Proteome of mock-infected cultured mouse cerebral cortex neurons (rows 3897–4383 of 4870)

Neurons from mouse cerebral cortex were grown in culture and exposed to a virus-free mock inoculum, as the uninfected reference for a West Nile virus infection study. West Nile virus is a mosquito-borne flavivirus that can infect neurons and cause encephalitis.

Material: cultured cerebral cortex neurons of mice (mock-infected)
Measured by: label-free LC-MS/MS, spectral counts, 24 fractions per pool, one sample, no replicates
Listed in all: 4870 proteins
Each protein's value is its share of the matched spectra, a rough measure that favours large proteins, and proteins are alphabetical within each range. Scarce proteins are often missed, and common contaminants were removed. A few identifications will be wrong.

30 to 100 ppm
Abcb10 ATP-binding cassette sub-family B member 10, mitochondrial
Abl1 Tyrosine-protein kinase ABL1
Acbd5 Acyl-CoA-binding domain-containing protein 5
Acot2 Acyl-coenzyme A thioesterase 2, mitochondrial
Acox3 Peroxisomal acyl-coenzyme A oxidase 3
Acss2 Acetyl-coenzyme A synthetase, cytoplasmic
Actr8 Actin-related protein 8
Acvr2a/Acvr2b Activin receptor type-2A
Adam10 Disintegrin and metalloproteinase domain-containing protein 10
Adam22 Disintegrin and metalloproteinase domain-containing protein 22
Ahi1 Jouberin
Ak4 Adenylate kinase 4, mitochondrial
Alg5 Dolichyl-phosphate beta-glucosyltransferase
Alkbh5 RNA demethylase ALKBH5
Angel2 Protein angel homolog 2
Ano10 Anoctamin-10
Ap4e1 AP-4 complex subunit epsilon-1
Arl6 ADP-ribosylation factor-like protein 6
Atad2 ATPase family AAA domain-containing protein 2
Atp6ap2 Renin receptor
Atp6v0a2 V-type proton ATPase 116 kDa subunit a 2
Atp8a2 Phospholipid-transporting ATPase IB
B3gat3 Galactosylgalactosylxylosylprotein 3-beta-glucuronosyltransferase 3
B4galnt1 Beta-1,4 N-acetylgalactosaminyltransferase 1
Bcar1 Breast cancer anti-estrogen resistance protein 1
Bcat2 Branched-chain-amino-acid aminotransferase, mitochondrial
Bet1l BET1-like protein
Blvrb Flavin reductase (NADPH)
Bod1 Biorientation of chromosomes in cell division protein 1
Borcs6 BLOC-1-related complex subunit 6
Brms1l Breast cancer metastasis-suppressor 1-like protein
Brwd1 Bromodomain and WD repeat-containing protein 1
Caap1 Caspase activity and apoptosis inhibitor 1
Cacna1e Voltage-dependent R-type calcium channel subunit alpha-1E
Cacna2d2 Voltage-dependent calcium channel subunit alpha-2/delta-2
Cacnb3 Voltage-dependent L-type calcium channel subunit beta-3
Carmil3 Capping protein, Arp2/3 and myosin-I linker protein 3
Cars2 Probable cysteine--tRNA ligase, mitochondrial
Cbfb Core-binding factor subunit beta
Cbr3 Carbonyl reductase [NADPH] 3
Cbs Cystathionine beta-synthase
Ccdc177 Coiled-coil domain-containing protein 177
Ccdc85c Coiled-coil domain-containing protein 85C
Ccdc90b Coiled-coil domain-containing protein 90B, mitochondrial
Ccp110 Centriolar coiled-coil protein of 110 kDa
Cdc27 Cell division cycle protein 27 homolog
Cdk2 Cyclin-dependent kinase 2
Cdk2ap1 Cyclin-dependent kinase 2-associated protein 1
Cdk6 Cyclin-dependent kinase 6
Cdkn2aipnl CDKN2AIP N-terminal-like protein
Cenpe Centromere-associated protein E
Cep78 Centrosomal protein of 78 kDa
Chchd2 Coiled-coil-helix-coiled-coil-helix domain-containing protein 2
Chlsn Cholesin
Chm Rab proteins geranylgeranyltransferase component A 1
Clasrp CLK4-associating serine/arginine rich protein
Clcn7 H(+)/Cl(-) exchange transporter 7
Clptm1l Lipid scramblase CLPTM1L
Clstn3 Calsyntenin-3
Coa3 Cytochrome c oxidase assembly factor 3 homolog, mitochondrial
Colgalt1 Procollagen galactosyltransferase 1
Commd9 COMM domain-containing protein 9
Coq8b Atypical kinase COQ8B, mitochondrial
Cpeb3 Cytoplasmic polyadenylation element-binding protein 3
Creb1 Cyclic AMP-responsive element-binding protein 1
Cryz Quinone oxidoreductase
Csrp1 Cysteine and glycine-rich protein 1
Ctsf Cathepsin F
Ctsl Procathepsin L
Cuedc2 CUE domain-containing protein 2
Cul7 Cullin-7
Cwc25 Pre-mRNA-splicing factor CWC25 homolog
Cyb5r4 Cytochrome b5 reductase 4
Cyp46a1 Cholesterol 24-hydroxylase
Dag1 Dystroglycan 1
Dcaf6 DDB1- and CUL4-associated factor 6
Dctn6 Dynactin subunit 6
Ddrgk1 DDRGK domain-containing protein 1
Dennd11 DENN domain-containing protein 11
Dennd5a DENN domain-containing protein 5A
Dguok Deoxyguanosine kinase, mitochondrial
Dhcr24 Delta(24)-sterol reductase
Dhrs7b Dehydrogenase/reductase SDR family member 7B
Dhx32 Putative pre-mRNA-splicing factor ATP-dependent RNA helicase DHX32
Dnajb12 DnaJ homolog subfamily B member 12
Dock1 Dedicator of cytokinesis protein 1
Dph7 Diphthine methyltransferase
Dpy19l1 Protein C-mannosyl-transferase DPY19L1
Drap1 Dr1-associated corepressor
Dusp3 Dual specificity protein phosphatase 3
Dym Dymeclin
Eef1akmt2 EEF1A lysine methyltransferase 2
Efnb1/Efnb2 Ephrin-B1
Eif2ak2 Interferon-induced, double-stranded RNA-activated protein kinase
Elf2 ETS-related transcription factor Elf-2
Epdr1 Mammalian ependymin-related protein 1
Epha3 Ephrin type-A receptor 3
Eps15 Epidermal growth factor receptor substrate 15
Ermp1 Endoplasmic reticulum metallopeptidase 1
Fam177a1 Protein FAM177A1
Fam20b Glycosaminoglycan xylosylkinase
Fam210b Protein FAM210B, mitochondrial
Fat3 Protocadherin Fat 3
Fbxo3 F-box only protein 3
Fdxr NADPH:adrenodoxin oxidoreductase, mitochondrial
Fem1b Protein fem-1 homolog B
Fig4 Polyphosphoinositide phosphatase
Fkbp9 Peptidyl-prolyl cis-trans isomerase FKBP9
Flnc Filamin-C
Foxp1 Forkhead box protein P1
Foxred2 FAD-dependent oxidoreductase domain-containing protein 2
Fxyd6 FXYD domain-containing ion transport regulator 6
Galk2 N-acetylgalactosamine kinase
Gamt Guanidinoacetate N-methyltransferase
Gatb Glutamyl-tRNA(Gln) amidotransferase subunit B, mitochondrial
Gbe1 1,4-alpha-glucan-branching enzyme
Gde1 Glycerophosphodiester phosphodiesterase 1
Gdpgp1 GDP-D-glucose phosphorylase 1
Gfer FAD-linked sulfhydryl oxidase ALR
Gga2 ADP-ribosylation factor-binding protein GGA2
Glrx2 Glutaredoxin-2, mitochondrial
Gon4l GON-4-like protein
Gorasp1 Golgi reassembly-stacking protein 1
Gpalpp1 GPALPP motifs-containing protein 1
Gprasp3 G protein-coupled receptor associated sorting protein 3
Grhpr Glyoxylate reductase/hydroxypyruvate reductase
Grin1 Glutamate receptor ionotropic, NMDA 1
Grk6 G protein-coupled receptor kinase 6
Grn Progranulin
Gtf2h1 General transcription factor IIH subunit 1
Gyg1 Glycogenin-1
Hccs Holocytochrome c-type synthase
Hcn4 Potassium/sodium hyperpolarization-activated cyclic nucleotide-gated channel 4
Helz Probable helicase with zinc finger domain
Hexa Beta-hexosaminidase subunit alpha
Hikeshi Protein Hikeshi
Hira Protein HIRA
Hmgn5 High mobility group nucleosome-binding domain-containing protein 5
Homer2 Homer protein homolog 2
Hpcal1 Hippocalcin-like protein 1
Hycc1 Hyccin
Ibtk Inhibitor of Bruton tyrosine kinase
Ids Iduronate 2-sulfatase
Ints2 Integrator complex subunit 2
Ints5 Integrator complex subunit 5
Isg20l2 Interferon-stimulated 20 kDa exonuclease-like 2
Itm2b Integral membrane protein 2B
Jmjd1c Probable JmjC domain-containing histone demethylation protein 2C
Kat8 Histone acetyltransferase KAT8
Katna1 Katanin p60 ATPase-containing subunit A1
Kctd15 BTB/POZ domain-containing protein KCTD15
Kdm6a Lysine-specific demethylase 6A
Khdc4 KH homology domain-containing protein 4
Kiaa0319l Dyslexia-associated protein KIAA0319-like protein
Kiaa0513 Uncharacterized protein KIAA0513
Kras/Nras GTPase KRas
Kti12 Protein KTI12 homolog
L2hgdh L-2-hydroxyglutarate dehydrogenase, mitochondrial
Lactb Serine beta-lactamase-like protein LACTB, mitochondrial
Lancl3 LanC-like protein 3
Ldah Lipid droplet-associated hydrolase
Leng8 Leukocyte receptor cluster member 8 homolog
Lingo1 Leucine-rich repeat and immunoglobulin-like domain-containing nogo receptor-interacting protein 1
Lix1l LIX1-like protein
Lmf2 Lipase maturation factor 2
Lrba Lipopolysaccharide-responsive and beige-like anchor protein
LRWD1 Leucine-rich repeat and WD repeat-containing protein 1
Lsg1 Large subunit GTPase 1 homolog
Lzts1 Leucine zipper putative tumor suppressor 1
Man1a2 Mannosyl-oligosaccharide 1,2-alpha-mannosidase IB
Map2k7 Dual specificity mitogen-activated protein kinase kinase 7
Mboat2 Membrane-bound glycerophospholipid O-acyltransferase 2
Mcl1 Induced myeloid leukemia cell differentiation protein Mcl-1 homolog
Mcu Calcium uniporter protein, mitochondrial
Med11 Mediator of RNA polymerase II transcription subunit 11
Med13l Mediator of RNA polymerase II transcription subunit 13-like
Med19 Mediator of RNA polymerase II transcription subunit 19
Med8 Mediator of RNA polymerase II transcription subunit 8
Mettl15 12S rRNA N(4)-cytidine methyltransferase METTL15
Mga MAX gene-associated protein
Miga2 Mitoguardin 2
Mmaa Methylmalonic aciduria type A homolog, mitochondrial
Mob1a/Mob1b MOB kinase activator 1A
Mocs2 Molybdopterin synthase sulfur carrier subunit
Mocs3 Adenylyltransferase and sulfurtransferase MOCS3
Mospd2 Motile sperm domain-containing protein 2
Mpp2 MAGUK p55 subfamily member 2
Mrpl14 Large ribosomal subunit protein uL14m
Mrpl17 Large ribosomal subunit protein bL17m
Mrpl18 Large ribosomal subunit protein uL18m
Mrpl21 Large ribosomal subunit protein bL21m
Mrpl23 Large ribosomal subunit protein uL23m
Mrpl49 Large ribosomal subunit protein mL49
Mrpl55 Large ribosomal subunit protein mL55
Mrps17 Small ribosomal subunit protein uS17m
Mrps18b Small ribosomal subunit protein mS40
Msantd2 Myb/SANT-like DNA-binding domain-containing protein 2
Myh14 Myosin-14
Naga Alpha-N-acetylgalactosaminidase
Nars2 Asparaginyl-tRNA synthetase
Nbn Nibrin
Ncapg2 Condensin-2 complex subunit G2
Ndel1 Nuclear distribution protein nudE-like 1
Ndufaf1 Complex I intermediate-associated protein 30, mitochondrial
Neurod2 Neurogenic differentiation factor 2
Ngly1 Peptide-N(4)-(N-acetyl-beta-glucosaminyl)asparagine amidase
Nlgn2 Neuroligin-2
Noc4l Nucleolar complex protein 4 homolog
Nol11 Nucleolar protein 11
Npm3 Nucleoplasmin-3
Nrxn3 Neurexin-3
Nsrp1 Nuclear speckle splicing regulatory protein 1
Nudt16 U8 snoRNA-decapping enzyme
Nudt9 ADP-ribose pyrophosphatase, mitochondrial
Nup43 Nucleoporin Nup43
Ophn1 Oligophrenin-1
Pacc1 Proton-activated chloride channel
Pak4 Serine/threonine-protein kinase PAK 4
Pank4 4'-phosphopantetheine phosphatase
Pcbp3 Poly(rC)-binding protein 3
Pdcd10 Programmed cell death protein 10
Pde4d 3',5'-cyclic-AMP phosphodiesterase 4D
Pdk1 [Pyruvate dehydrogenase (acetyl-transferring)] kinase isozyme 1, mitochondrial
Pgs1 CDP-diacylglycerol--glycerol-3-phosphate 3-phosphatidyltransferase, mitochondrial
Phc1 Polyhomeotic-like protein 1
Phc2 Polyhomeotic-like protein 2
Pigt GPI-anchor transamidase component PIGT
Pik3c2a Phosphatidylinositol 4-phosphate 3-kinase C2 domain-containing subunit alpha
Pkn2 Serine/threonine-protein kinase N2
Pls3 Plastin-3
Pmm2 Phosphomannomutase 2
Pno1 RNA-binding protein PNO1
Polr2m DNA-directed RNA polymerase II subunit GRINL1A
Polr3e DNA-directed RNA polymerase III subunit RPC5
Ppan Suppressor of SWI4 1 homolog
Ppif Peptidyl-prolyl cis-trans isomerase F, mitochondrial
Ppp1r14c Protein phosphatase 1 regulatory subunit 14C
Ppp1r37 Protein phosphatase 1 regulatory subunit 37
Prkaa2 5'-AMP-activated protein kinase catalytic subunit alpha-2
Psen1 Presenilin-1
Ptbp3 Polypyrimidine tract-binding protein 3
Ptgr2 Prostaglandin reductase 2
Ptpro Receptor-type tyrosine-protein phosphatase O
Q5EBG8 Uncharacterized protein C1orf50 homolog
Q8BGC1 UPF0489 protein C5orf22 homolog
Q8K039 Uncharacterized protein KIAA1143 homolog
Qsox2 Sulfhydryl oxidase 2
Ralgps1 Ras-specific guanine nucleotide-releasing factor RalGPS1
Rbm12b2 RNA-binding protein 12B-B
Rc3h2 Roquin-2
Rcan1 Calcipressin-1
Recql ATP-dependent DNA helicase Q1
Rgs6 Regulator of G-protein signaling 6
Rgs7 Regulator of G-protein signaling 7
Rnf157 E3 ubiquitin ligase Rnf157
Rnf25 E3 ubiquitin-protein ligase RNF25
Rnf31 E3 ubiquitin-protein ligase RNF31
Rpl29 Large ribosomal subunit protein eL29
Rtn4ip1 NAD(P)H oxidoreductase RTN4IP1, mitochondrial
Sall2 Sal-like protein 2
Samd1 Sterile alpha motif domain-containing protein 1
Sap30bp SAP30-binding protein
Satb1/Satb2 DNA-binding protein SATB1
Scpep1 Retinoid-inducible serine carboxypeptidase
Sdhc Succinate dehydrogenase cytochrome b560 subunit, mitochondrial
Sec61a2 Protein transport protein Sec61 subunit alpha isoform 2
Senp6 Sentrin-specific protease 6
Septin8 Septin-8
Serpini1 Neuroserpin
Setbp1 SET-binding protein
Sez6l Seizure 6-like protein
Sik2 Serine/threonine-protein kinase SIK2
Slc25a46 Mitochondrial outer membrane protein SLC25A46
Slc4a8 Electroneutral sodium bicarbonate exchanger 1
Slc7a1 High affinity cationic amino acid transporter 1
Slx4 Structure-specific endonuclease subunit SLX4
Smg6 Telomerase-binding protein EST1A
Smg7 Nonsense-mediated mRNA decay factor SMG7
Smpd2 Sphingomyelin phosphodiesterase 2
Snapin SNARE-associated protein Snapin
Snrk SNF-related serine/threonine-protein kinase
Snx17 Sorting nexin-17
Snx18 Sorting nexin-18
Sorcs2 VPS10 domain-containing receptor SorCS2
Sox11 Transcription factor SOX-11
Sparcl1 SPARC-like protein 1
Spryd4 SPRY domain-containing protein 4
Spryd7 SPRY domain-containing protein 7
Sptlc1 Serine palmitoyltransferase 1
Sra1 Steroid receptor RNA activator 1
Ss18l1 Calcium-responsive transactivator
Stard7 StAR-related lipid transfer protein 7, mitochondrial
Stk11 Serine/threonine-protein kinase STK11
Szt2 KICSTOR complex protein SZT2
Taf9 Transcription initiation factor TFIID subunit 9
Tarbp2 RISC-loading complex subunit TARBP2
Tbc1d9b TBC1 domain family member 9B
Tbk1 Serine/threonine-protein kinase TBK1
Tenm1 Teneurin-1
Thoc7 THO complex subunit 7 homolog
Tma16 Translation machinery-associated protein 16
Tmed1 Transmembrane emp24 domain-containing protein 1
Tmem106b Transmembrane protein 106B
Tmem214 Transmembrane protein 214
Tmtc3 Protein O-mannosyl-transferase TMTC3
Topbp1 DNA topoisomerase 2-binding protein 1
Trappc13 Trafficking protein particle complex subunit 13
Trappc14 Trafficking protein particle complex subunit 14
Trappc2l Trafficking protein particle complex subunit 2-like protein
Trappc6b Trafficking protein particle complex subunit 6B
Trim27 Zinc finger protein RFP
Trp53i11 Tumor protein p53-inducible protein 11
Trpc4ap Short transient receptor potential channel 4-associated protein
Tspyl4 Testis-specific Y-encoded-like protein 4
Ttbk1 Tau-tubulin kinase 1
Ttc21b Tetratricopeptide repeat protein 21B
Ttc9 Tetratricopeptide repeat protein 9A
Ttc9c Tetratricopeptide repeat protein 9C
Tti2 TELO2-interacting protein 2
Ttn Titin
Tut1 Speckle targeted PIP5K1A-regulated poly(A) polymerase
Txndc16 Thioredoxin domain-containing protein 16
Tyms Thymidylate synthase
Ube2j1 Ubiquitin-conjugating enzyme E2 J1
Ube2j2 Ubiquitin-conjugating enzyme E2 J2
Ube2r2 Ubiquitin-conjugating enzyme E2 R2
Ufc1 Ubiquitin-fold modifier-conjugating enzyme 1
Unc119b Protein unc-119 homolog B
Uri1 Unconventional prefoldin RPB5 interactor
Urod Uroporphyrinogen decarboxylase
Usp16 Ubiquitin carboxyl-terminal hydrolase 16
Usp33 Ubiquitin carboxyl-terminal hydrolase 33
Usp38 Ubiquitin carboxyl-terminal hydrolase 38
Utp25 U3 small nucleolar RNA-associated protein 25 homolog
Vars2 Valine--tRNA ligase, mitochondrial
Vash1 Tubulinyl-Tyr carboxypeptidase 1
Vcam1 Vascular cell adhesion protein 1
Wac WW domain-containing adapter protein with coiled-coil
Wdhd1 WD repeat and HMG-box DNA-binding protein 1
Wdr74 WD repeat-containing protein 74
Wwc2 Protein WWC2
Yes1 Tyrosine-protein kinase Yes
Yipf5 Protein YIPF5
Zgpat Zinc finger CCCH-type with G patch domain-containing protein
Zhx1 Zinc fingers and homeoboxes protein 1
Zhx3 Zinc fingers and homeoboxes protein 3
Zkscan1 Zinc finger protein with KRAB and SCAN domains 1
Znf106 Zinc finger protein 106
Znf280d Zinc finger protein 280D
Znf316 Zinc finger protein 316
Znf330 Zinc finger protein 330
Znf592 Zinc finger protein 592
Znf704 Zinc finger protein 704
Znf706 Zinc finger protein 706
Znrf2 E3 ubiquitin-protein ligase ZNRF2

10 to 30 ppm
Aff4 AF4/FMR2 family member 4
Ambra1 Activating molecule in BECN1-regulated autophagy protein 1
Amdhd2 N-acetylglucosamine-6-phosphate deacetylase
Armc9 LisH domain-containing protein ARMC9
Asic1 Acid-sensing ion channel 1
Atad5 ATPase family AAA domain-containing protein 5
Atg101 Autophagy-related protein 101
Atg2a Autophagy-related protein 2 homolog A
Atp11c Phospholipid-transporting ATPase 11C
Atxn7l3b Ataxin-7-like protein 3B
Bace1 Beta-secretase 1
Bag4 BAG family molecular chaperone regulator 4
Bhlhe22 Class E basic helix-loop-helix protein 22
Birc2 Baculoviral IAP repeat-containing protein 2
Bmp2k BMP-2-inducible protein kinase
Btrc/Fbxw11 F-box/WD repeat-containing protein 1A
Calcoco1 Calcium-binding and coiled-coil domain-containing protein 1
Cbx4 E3 SUMO-protein ligase CBX4
Cdk8 Cyclin-dependent kinase 8
Celf6 CUGBP Elav-like family member 6
Celsr1 Cadherin EGF LAG seven-pass G-type receptor 1
Cpne2 Copine-2
Cpne8 Copine-8
Cth Cystathionine gamma-lyase
Ctnnbip1 Beta-catenin-interacting protein 1
Ctu1 Cytoplasmic tRNA 2-thiolation protein 1
Ddhd1 Phospholipase DDHD1
Ddx10 Probable ATP-dependent RNA helicase DDX10
Ddx55 ATP-dependent RNA helicase DDX55
Dimt1 Dimethyladenosine transferase
Dph6 Diphthine--ammonia ligase
Ebna1bp2 Probable rRNA-processing protein EBP2
Efnb2 Ephrin-B2
Efnb3 Ephrin-B3
Fahd1 Oxaloacetate tautomerase FAHD1, mitochondrial
Fcho1 F-BAR domain only protein 1
Fgd3 FYVE, RhoGEF and PH domain-containing protein 3
Gabrb3 Gamma-aminobutyric acid receptor subunit beta-3
Galc Galactocerebrosidase
Galnt1 Polypeptide N-acetylgalactosaminyltransferase 1
Ggps1 Geranylgeranyl pyrophosphate synthase
Glrx Glutaredoxin-1
Gng12 Guanine nucleotide-binding protein G(I)/G(S)/G(O) subunit gamma-12
Gosr1 Golgi SNAP receptor complex member 1
Grb14 Growth factor receptor-bound protein 14
Grik2 Glutamate receptor ionotropic, kainate 2
Grm7 Metabotropic glutamate receptor 7
Gse1 Genetic suppressor element 1
Gtf2h2 General transcription factor IIH subunit 2
Gtpbp10 GTP-binding protein 10
Hspbap1 HSPB1-associated protein 1
Ift27 Intraflagellar transport protein 27 homolog
Imp4 U3 small nucleolar ribonucleoprotein protein IMP4
Ing1 Inhibitor of growth protein 1
Iqsec3 IQ motif and SEC7 domain-containing protein 3
Irs2 Insulin receptor substrate 2
Jmjd6 Bifunctional arginine demethylase and lysyl-hydroxylase JMJD6
Kat6a Histone acetyltransferase KAT6A
Knop1 Lysine-rich nucleolar protein 1
Kri1 Protein KRI1 homolog
Lmbrd2 G-protein coupled receptor-associated protein LMBRD2
Man2b1 Lysosomal alpha-mannosidase
Mbtd1 MBT domain-containing protein 1
Mettl26 Methyltransferase-like 26
Mief1 Mitochondrial dynamics protein MID51
Mpnd MPN domain-containing protein
Mrpl54 Large ribosomal subunit protein mL54
Mrps25 Small ribosomal subunit protein mS25
Nck1/Nck2 SH2/SH3 adapter protein Nck1
Ndst1 Bifunctional heparan sulfate N-deacetylase/N-sulfotransferase 1
Nin Ninein
Nkap NF-kappa-B-activating protein
Notch1 Neurogenic locus notch homolog protein 1
Nubp1 Cytosolic Fe-S cluster assembly factor NUBP1
Otulin Ubiquitin thioesterase otulin
Pam16 Mitochondrial import inner membrane translocase subunit TIM16
Pbx2 Pre-B-cell leukemia transcription factor 2
Pdia5 Protein disulfide-isomerase A5
Phf10 PHD finger protein 10
Pola2 DNA polymerase alpha subunit B
Pold2 DNA polymerase delta subunit 2
Pole DNA polymerase epsilon catalytic subunit A
Polr1c DNA-directed RNA polymerases I and III subunit RPAC1
Ppp1r16a Protein phosphatase 1 regulatory subunit 16A
Prkcz Protein kinase C zeta type
Ptpn6 Tyrosine-protein phosphatase non-receptor type 6
Q8R3Y5 Uncharacterized protein C19orf47 homolog
Q9CWU4 UPF0690 protein C1orf52 homolog
Rabepk Rab9 effector protein with kelch motifs
Ralgapa2 Ral GTPase-activating protein subunit alpha-2
Rbpj Recombining binding protein suppressor of hairless
Rcbtb2 RCC1 and BTB domain-containing protein 2
Rgl2 Ral guanine nucleotide dissociation stimulator-like 2
Rhot2 Mitochondrial Rho GTPase 2
Rif1 Telomere-associated protein RIF1
Rims3 Regulating synaptic membrane exocytosis protein 3
Rragb Ras-related GTP-binding protein B
Rxrb Retinoic acid receptor RXR-beta
Ryr2 Ryanodine receptor 2
Scnm1 Sodium channel modifier 1
Scube1 Signal peptide, CUB and EGF-like domain-containing protein 1
Sgf29 SAGA-associated factor 29
Sh3pxd2a SH3 and PX domain-containing protein 2A
Slc6a15 Sodium-dependent neutral amino acid transporter B(0)AT2
Slc6a17 Sodium-dependent neutral amino acid transporter SLC6A17
Smpd1 Sphingomyelin phosphodiesterase
Snta1 Alpha-1-syntrophin
Spc24 Kinetochore protein Spc24
Ssbp3 Single-stranded DNA-binding protein 3
Stox2 Storkhead-box protein 2
Taf2 Transcription initiation factor TFIID subunit 2
Tbc1d9 TBC1 domain family member 9
Tceal3/Tceal5 Transcription elongation factor A protein-like 3
Timeless Protein timeless homolog
Tmco6 Transmembrane and coiled-coil domain-containing protein 6
Tmem201 Transmembrane protein 201
Tnrc6a Trinucleotide repeat-containing gene 6A protein
Tprg1l Tumor protein p63-regulated gene 1-like protein
Trmu Mitochondrial tRNA-specific 2-thiouridylase 1
Ttbk2 Tau-tubulin kinase 2
Ttll1 Polyglutamylase complex subunit TTLL1
Ubtd2 Ubiquitin domain-containing protein 2
Uck1 Uridine-cytidine kinase 1
Uxs1 UDP-glucuronic acid decarboxylase 1
Wdr35 WD repeat-containing protein 35
Wdr59 GATOR2 complex protein WDR59
Zfp2 Zinc finger protein ZFP2
Zfp62 Zinc finger protein 62
Zmiz2 Zinc finger MIZ domain-containing protein 2
Znf280c Zinc finger protein 280C
Znf354c Zinc finger protein 354C
Znf593 Zinc finger protein 593